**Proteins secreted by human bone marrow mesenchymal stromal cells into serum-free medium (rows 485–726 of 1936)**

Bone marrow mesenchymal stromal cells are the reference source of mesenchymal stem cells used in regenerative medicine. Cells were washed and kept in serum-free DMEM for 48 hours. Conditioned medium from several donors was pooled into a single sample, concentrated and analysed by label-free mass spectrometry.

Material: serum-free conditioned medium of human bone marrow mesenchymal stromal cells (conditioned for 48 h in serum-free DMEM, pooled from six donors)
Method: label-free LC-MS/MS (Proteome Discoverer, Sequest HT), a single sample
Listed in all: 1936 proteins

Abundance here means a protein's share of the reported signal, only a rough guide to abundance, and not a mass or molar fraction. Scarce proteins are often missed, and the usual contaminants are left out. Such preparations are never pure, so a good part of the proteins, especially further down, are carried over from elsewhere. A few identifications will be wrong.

| symbol | protein id | protein name | abundance (ppm) |
| --- | --- | --- | --- |
| SUMO3 | P55854 | Small ubiquitin-related modifier 3 | 69 |
| IDH1 | O75874 | Isocitrate dehydrogenase [NADP] cytoplasmic | 68 |
| P4HA1 | P13674 | Prolyl 4-hydroxylase subunit alpha-1 | 68 |
| CFL2 | Q9Y281 | Cofilin-2 | 68 |
| H2AC20 | Q16777 | Histone H2A type 2-C | 67 |
| S100A10 | P60903 | Protein S100-A10 | 67 |
| PSMB6 | P28072 | Proteasome subunit beta type-6 | 67 |
| CAST | P20810 | Calpastatin | 66 |
| GSR | P00390 | Glutathione reductase, mitochondrial | 66 |
| PENK | P01210 | Proenkephalin-A | 66 |
| UBE2L3 | P68036 | Ubiquitin-conjugating enzyme E2 L3 | 65 |
| PPM1B | O75688 | Protein phosphatase 1B | 65 |
| TLN2 | Q9Y4G6 | Talin-2 | 65 |
| EXT1 | Q16394 | Exostosin-1 | 64 |
| SERPINB1 | P30740 | Leukocyte elastase inhibitor | 64 |
| PABPC1 | P11940 | Polyadenylate-binding protein 1 | 63 |
| SHISA5 | Q8N114 | Protein shisa-5 | 63 |
| ENSEMBL:ENSBTAP00000013050 | ENSEMBL:ENSBTAP00000013050 | (Bos taurus) hypothetical protein | 63 |
| LGMN | Q99538 | Legumain | 63 |
| RBM3 | P98179 | RNA-binding protein 3 | 63 |
| GLOD4 | Q9HC38 | Glyoxalase domain-containing protein 4 | 63 |
| EIF3C | Q99613 | Eukaryotic translation initiation factor 3 subunit C | 63 |
| IGF2R | P11717 | Cation-independent mannose-6-phosphate receptor | 62 |
| TGFB1 | P01137 | Transforming growth factor beta-1 proprotein | 62 |
| ENSEMBL:ENSBTAP00000038329 | ENSEMBL:ENSBTAP00000038329 | (Bos taurus) 9 kDa protein | 62 |
| SRGAP2B | P0DMP2 | SLIT-ROBO Rho GTPase-activating protein 2B | 62 |
| PSMA5 | P28066 | Proteasome subunit alpha type-5 | 61 |
| NUTF2 | P61970 | Nuclear transport factor 2 | 61 |
| NFASC | O94856 | Neurofascin | 61 |
| HNRNPC | P07910 | Heterogeneous nuclear ribonucleoproteins C1/C2 | 61 |
| TPD52L2 | O43399 | Tumor protein D54 | 60 |
| CZIB | Q9NWV4 | CXXC motif containing zinc binding protein | 60 |
| RBMX | P38159 | RNA-binding motif protein, X chromosome | 60 |
| OMD | Q99983 | Osteomodulin | 60 |
| H2BC18 | Q5QNW6 | Histone H2B type 2-F | 59 |
| TNFRSF11B | O00300 | Tumor necrosis factor receptor superfamily member 11B | 59 |
| MARCKS | P29966 | Myristoylated alanine-rich C-kinase substrate | 59 |
| G6PD | P11413 | Glucose-6-phosphate 1-dehydrogenase | 59 |
| SELENOM | Q8WWX9 | Selenoprotein M | 58 |
| PTMS | P20962 | Parathymosin | 58 |
| DLD | P09622 | Dihydrolipoyl dehydrogenase, mitochondrial | 58 |
| SEMA5A | Q13591 | Semaphorin-5A | 58 |
| PAM | P19021 | Peptidyl-glycine alpha-amidating monooxygenase | 57 |
| CTTN | Q14247 | Src substrate cortactin | 57 |
| GBE1 | Q04446 | 1,4-alpha-glucan-branching enzyme | 57 |
| CLTB | P09497 | Clathrin light chain B | 57 |
| PLXNB2 | O15031 | Plexin-B2 | 56 |
| NES | P48681 | Nestin | 56 |
| RAC1 | P63000 | Ras-related C3 botulinum toxin substrate 1 | 55 |
| LIMA1 | Q9UHB6 | LIM domain and actin-binding protein 1 | 55 |
| CAPG | P40121 | Macrophage-capping protein | 55 |
| PSMB2 | P49721 | Proteasome subunit beta type-2 | 55 |
| YWHAH | Q04917 | 14-3-3 protein eta | 55 |
| ULBP2 | Q9BZM5 | UL16-binding protein 2 | 54 |
| CNN3 | Q15417 | Calponin-3 | 54 |
| CNDP2 | Q96KP4 | Cytosolic non-specific dipeptidase | 54 |
| LTA4H | P09960 | Leukotriene A-4 hydrolase | 54 |
| MAN2A1 | Q16706 | Alpha-mannosidase 2 | 54 |
| TGFB2 | P61812 | Transforming growth factor beta-2 proprotein | 54 |
| EHD2 | Q9NZN4 | EH domain-containing protein 2 | 53 |
| COL18A1 | P39060 | Collagen alpha-1(XVIII) chain | 53 |
| HARS1 | P12081 | Histidine--tRNA ligase, cytoplasmic | 53 |
| OS9 | Q13438 | Protein OS-9 | 53 |
| CPOX | P36551 | Oxygen-dependent coproporphyrinogen-III oxidase, mitochondrial | 53 |
| ANGPT1 | Q15389 | Angiopoietin-1 | 53 |
| DDAH1 | O94760 | N(G),N(G)-dimethylarginine dimethylaminohydrolase 1 | 53 |
| PPP1R14B | Q96C90 | Protein phosphatase 1 regulatory subunit 14B | 52 |
| FGF7 | P21781 | Fibroblast growth factor 7 | 52 |
| CST6 | Q15828 | Cystatin-M | 52 |
| CCT2 | P78371 | T-complex protein 1 subunit beta | 52 |
| RPLP2 | P05387 | Large ribosomal subunit protein P2 | 52 |
| SFRP4 | Q6FHJ7 | Secreted frizzled-related protein 4 | 52 |
| PTPRG | P23470 | Receptor-type tyrosine-protein phosphatase gamma | 52 |
| UBE2V2 | Q15819 | Ubiquitin-conjugating enzyme E2 variant 2 | 50 |
| PSMB5 | P28074 | Proteasome subunit beta type-5 | 50 |
| PSME1 | Q06323 | Proteasome activator complex subunit 1 | 50 |
| CDV3 | Q9UKY7 | Protein CDV3 homolog | 50 |
| TWF2 | Q6IBS0 | Twinfilin-2 | 50 |
| RPL5 | P46777 | Large ribosomal subunit protein uL18 | 50 |
| NQO1 | P15559 | NAD(P)H dehydrogenase [quinone] 1 | 49 |
| CPQ | Q9Y646 | Carboxypeptidase Q | 49 |
| MDK | P21741 | Midkine | 48 |
| ITGB1 | P05556 | Integrin beta-1 | 48 |
| ARSB | P15848 | Arylsulfatase B | 48 |
| RAB11B | Q15907 | Ras-related protein Rab-11B | 48 |
| CUTA | O60888 | Protein CutA | 48 |
| RSU1 | Q15404 | Ras suppressor protein 1 | 48 |
| CLTA | P09496 | Clathrin light chain A | 48 |
| ATOX1 | O00244 | Copper transport protein ATOX1 | 47 |
| BAG2 | O95816 | BAG family molecular chaperone regulator 2 | 47 |
| POFUT1 | Q9H488 | GDP-fucose protein O-fucosyltransferase 1 | 47 |
| HMGA1 | P17096 | High mobility group protein HMG-I/HMG-Y | 47 |
| NUMA1 | Q14980 | Nuclear mitotic apparatus protein 1 | 46 |
| EEF1D | P29692 | Elongation factor 1-delta | 46 |
| PEA15 | Q15121 | Astrocytic phosphoprotein PEA-15 | 46 |
| GREM1 | O60565 | Gremlin-1 | 46 |
| MTPN | P58546 | Myotrophin | 46 |
| RAN | P62826 | GTP-binding nuclear protein Ran | 46 |
| APEH | P13798 | Acylamino-acid-releasing enzyme | 46 |
| ARPC4 | P59998 | Actin-related protein 2/3 complex subunit 4 | 46 |
| DDB1 | Q16531 | DNA damage-binding protein 1 | 45 |
| YBX1 | P67809 | Y-box-binding protein 1 | 45 |
| OTUB1 | Q96FW1 | Ubiquitin thioesterase OTUB1 | 45 |
| MACF1 | Q9UPN3 | Microtubule-actin cross-linking factor 1, isoforms 1/2/3/4/5 | 44 |
| EIF4A1 | P60842 | Eukaryotic initiation factor 4A-I | 44 |
| JAG1 | P78504 | Protein jagged-1 | 44 |
| RPS14 | P62263 | Small ribosomal subunit protein uS11 | 44 |
| AK2 | P54819 | Adenylate kinase 2, mitochondrial | 44 |
| STXBP1 | P61764 | Syntaxin-binding protein 1 | 44 |
| CNN2 | Q99439 | Calponin-2 | 44 |
| MAP1LC3B | Q9GZQ8 | Microtubule-associated protein 1 light chain 3 beta | 43 |
| F10 | P00742 | Coagulation factor X | 43 |
| MINPP1 | Q9UNW1 | Multiple inositol polyphosphate phosphatase 1 | 43 |
| VNN1 | O95497 | Pantetheinase | 43 |
| ANG | P03950 | Angiogenin | 43 |
| CENPE | Q02224 | Centromere-associated protein E | 42 |
| GANAB | Q14697 | Neutral alpha-glucosidase AB | 42 |
| PSME2 | Q9UL46 | Proteasome activator complex subunit 2 | 42 |
| MYOF | Q9NZM1 | Myoferlin | 41 |
| SEMA3B | Q13214 | Semaphorin-3B | 41 |
| CORO1B | Q9BR76 | Coronin-1B | 41 |
| H4C1 | P62805 | Histone H4 | 41 |
| CPPED1 | Q9BRF8 | Serine/threonine-protein phosphatase CPPED1 | 41 |
| IL6ST | P40189 | Interleukin-6 receptor subunit beta | 41 |
| CCT6A | P40227 | T-complex protein 1 subunit zeta | 41 |
| RPLP0 | P05388 | Large ribosomal subunit protein uL10 | 41 |
| TP53I3 | Q53FA7 | Quinone oxidoreductase PIG3 | 41 |
| CPE | P16870 | Carboxypeptidase E | 40 |
| ADAMTS7 | Q9UKP4 | A disintegrin and metalloproteinase with thrombospondin motifs 7 | 40 |
| PSMB4 | P28070 | Proteasome subunit beta type-4 | 40 |
| RGMB | Q6NW40 | Repulsive guidance molecule B | 40 |
| PI16 | Q6UXB8 | Peptidase inhibitor 16 | 40 |
| PGM2 | Q96G03 | Phosphopentomutase | 40 |
| THY1 | P04216 | Thy-1 membrane glycoprotein | 40 |
| ENSEMBL:ENSBTAP00000016285 | ENSEMBL:ENSBTAP00000016285 | (Bos taurus) similar to peptidoglycan recognition protein L | 40 |
| PLBD2 | Q8NHP8 | Putative phospholipase B-like 2 | 40 |
| CAPNS1 | P04632 | Calpain small subunit 1 | 39 |
| WNT5A | P41221 | Protein Wnt-5a | 39 |
| RPL12 | P30050 | Large ribosomal subunit protein uL11 | 39 |
| NUDT5 | Q9UKK9 | ADP-sugar pyrophosphatase | 39 |
| HSPA9 | P38646 | Stress-70 protein, mitochondrial | 39 |
| PSG4 | Q00888 | Pregnancy-specific beta-1-glycoprotein 4 | 39 |
| CMPK1 | P30085 | UMP-CMP kinase | 39 |
| MAMDC2 | Q7Z304 | MAM domain-containing protein 2 | 38 |
| COPE | O14579 | Coatomer subunit epsilon | 38 |
| HEBP2 | Q9Y5Z4 | Heme-binding protein 2 | 38 |
| NRG1 | Q02297 | Pro-neuregulin-1, membrane-bound isoform | 38 |
| GNPDA1 | P46926 | Glucosamine-6-phosphate deaminase 1 | 38 |
| ANP32B | Q92688 | Acidic leucine-rich nuclear phosphoprotein 32 family member B | 37 |
| COL7A1 | Q02388 | Collagen alpha-1(VII) chain | 37 |
| RPS10 | P46783 | Small ribosomal subunit protein eS10 | 37 |
| GLUD1 | P00367 | Glutamate dehydrogenase 1, mitochondrial | 37 |
| RPS21 | P63220 | Small ribosomal subunit protein eS21 | 37 |
| LMAN1 | P49257 | Protein ERGIC-53 | 37 |
| IFI30 | P13284 | Gamma-interferon-inducible lysosomal thiol reductase | 37 |
| NEGR1 | Q7Z3B1 | Neuronal growth regulator 1 | 37 |
| CACYBP | Q9HB71 | Calcyclin-binding protein | 37 |
| DPP3 | Q9NY33 | Dipeptidyl peptidase 3 | 37 |
| KCTD12 | Q96CX2 | BTB/POZ domain-containing protein KCTD12 | 36 |
| FKBP7 | Q9Y680 | Peptidyl-prolyl cis-trans isomerase FKBP7 | 36 |
| CAPZB | P47756 | F-actin-capping protein subunit beta | 36 |
| ENSEMBL:ENSBTAP00000031900 | ENSEMBL:ENSBTAP00000031900 | (Bos taurus) 121 kDa protein | 36 |
| SNRPB | P14678 | Small nuclear ribonucleoprotein-associated proteins B and B' | 36 |
| EPDR1 | Q9UM22 | Mammalian ependymin-related protein 1 | 36 |
| PDLIM7 | Q9NR12 | PDZ and LIM domain protein 7 | 36 |
| TPP2 | P29144 | Tripeptidyl-peptidase 2 | 36 |
| TUBB | P07437 | Tubulin beta chain | 35 |
| SNRPD2 | P62316 | Small nuclear ribonucleoprotein Sm D2 | 35 |
| FBN3 | Q75N90 | Fibrillin-3 | 35 |
| PSMB3 | P49720 | Proteasome subunit beta type-3 | 35 |
| ARPC1B | O15143 | Actin-related protein 2/3 complex subunit 1B | 35 |
| SLC3A2 | P08195 | Amino acid transporter heavy chain SLC3A2 | 35 |
| MEGF6 | O75095 | Multiple epidermal growth factor-like domains protein 6 | 35 |
| RECK | O95980 | Reversion-inducing cysteine-rich protein with Kazal motifs | 35 |
| LTBP3 | Q9NS15 | Latent-transforming growth factor beta-binding protein 3 | 35 |
| DARS1 | P14868 | Aspartate--tRNA ligase, cytoplasmic | 35 |
| EXTL2 | Q9UBQ6 | Exostosin-like 2 | 34 |
| FSTL3 | O95633 | Follistatin-related protein 3 | 34 |
| CTSA | P10619 | Lysosomal protective protein | 34 |
| EML2 | O95834 | Echinoderm microtubule-associated protein-like 2 | 34 |
| AP2B1 | P63010 | AP-2 complex subunit beta | 34 |
| S100A4 | P26447 | Protein S100-A4 | 34 |
| DDX39B | Q13838 | Spliceosome RNA helicase DDX39B | 34 |
| METRNL | Q641Q3 | Meteorin-like protein | 34 |
| GLG1 | Q92896 | Golgi apparatus protein 1 | 34 |
| NPEPPS | P55786 | Puromycin-sensitive aminopeptidase | 34 |
| TNXB | P22105 | Tenascin-X | 34 |
| ZNF185 | O15231 | Zinc finger protein 185 | 34 |
| BPNT1 | O95861 | 3'(2'),5'-bisphosphate nucleotidase 1 | 34 |
| NRP2 | O60462 | Neuropilin-2 | 34 |
| LAMA5 | O15230 | Laminin subunit alpha-5 | 34 |
| IL1RAP | Q9NPH3 | Interleukin-1 receptor accessory protein | 34 |
| SLC38A10 | Q9HBR0 | Solute carrier family 38 member 10 | 33 |
| ALYREF | Q86V81 | THO complex subunit 4 | 33 |
| SET | Q01105 | Protein SET | 33 |
| ARSA | P15289 | Arylsulfatase A | 33 |
| SNRPG | P62308 | Small nuclear ribonucleoprotein G | 33 |
| ENAH | Q8N8S7 | Protein enabled homolog | 33 |
| CAPZA1 | P52907 | F-actin-capping protein subunit alpha-1 | 33 |
| LAMP2 | P13473 | Lysosome-associated membrane glycoprotein 2 | 33 |
| NPR3 | P17342 | Atrial natriuretic peptide receptor 3 | 33 |
| PCDH18 | Q9HCL0 | Protocadherin-18 | 33 |
| CLSTN2 | Q9H4D0 | Calsyntenin-2 | 33 |
| PWP1 | Q13610 | Periodic tryptophan protein 1 homolog | 33 |
| DHX9 | Q08211 | ATP-dependent RNA helicase A | 33 |
| ARPC3 | O15145 | Actin-related protein 2/3 complex subunit 3 | 33 |
| CAT | P04040 | Catalase | 33 |
| CSRP2 | Q16527 | Cysteine and glycine-rich protein 2 | 32 |
| COL16A1 | Q07092 | Collagen alpha-1(XVI) chain | 32 |
| CLMP | Q9H6B4 | CXADR-like membrane protein | 32 |
| NDNF | Q8TB73 | Protein NDNF | 32 |
| PAPPA | Q13219 | Pappalysin-1 | 32 |
| ERH | P84090 | Enhancer of rudimentary homolog | 31 |
| DPT | Q07507 | Dermatopontin | 31 |
| ANGPTL2 | Q9UKU9 | Angiopoietin-related protein 2 | 31 |
| VIT | Q6UXI7 | Vitrin | 31 |
| MEGF8 | Q7Z7M0 | Multiple epidermal growth factor-like domains protein 8 | 31 |
| SEPTIN7 | Q16181 | Septin-7 | 31 |
| GALNS | P34059 | N-acetylgalactosamine-6-sulfatase | 31 |
| CCT8 | P50990 | T-complex protein 1 subunit theta | 31 |
| CFI | P05156 | Complement factor I | 31 |
| PLTP | P55058 | Phospholipid transfer protein | 31 |
| ATP6AP1 | Q15904 | V-type proton ATPase subunit S1 | 31 |
| GRIPAP1 | Q4V328 | GRIP1-associated protein 1 | 31 |
| TNFAIP6 | P98066 | Tumor necrosis factor-inducible gene 6 protein | 31 |
| GNPTG | Q9UJJ9 | N-acetylglucosamine-1-phosphotransferase subunit gamma | 31 |
| HYOU1 | Q9Y4L1 | Hypoxia up-regulated protein 1 | 30 |
| HHIPL1 | Q96JK4 | HHIP-like protein 1 | 30 |
| ANP32A | P39687 | Acidic leucine-rich nuclear phosphoprotein 32 family member A | 30 |
| FABP5 | Q01469 | Fatty acid-binding protein 5 | 30 |
| TXNDC12 | O95881 | Thioredoxin domain-containing protein 12 | 30 |
| CCL2 | P13500 | C-C motif chemokine 2 | 30 |
| ARCN1 | P48444 | Coatomer subunit delta | 30 |
| RNPEP | Q9H4A4 | Aminopeptidase B | 30 |
| G3BP1 | Q13283 | Ras GTPase-activating protein-binding protein 1 | 30 |
| HSPA13 | P48723 | Heat shock 70 kDa protein 13 | 29 |
| PRCP | P42785 | Lysosomal Pro-X carboxypeptidase | 29 |
| IGLL5 | B9A064 | Immunoglobulin lambda-like polypeptide 5 | 29 |
| AOC3 | Q16853 | Amine oxidase [copper-containing] 3 | 29 |
| EDF1 | O60869 | Endothelial differentiation-related factor 1 | 29 |
| DNAJC8 | O75937 | DnaJ homolog subfamily C member 8 | 29 |
| MGAT1 | P26572 | Alpha-1,3-mannosyl-glycoprotein 2-beta-N-acetylglucosaminyltransferase | 29 |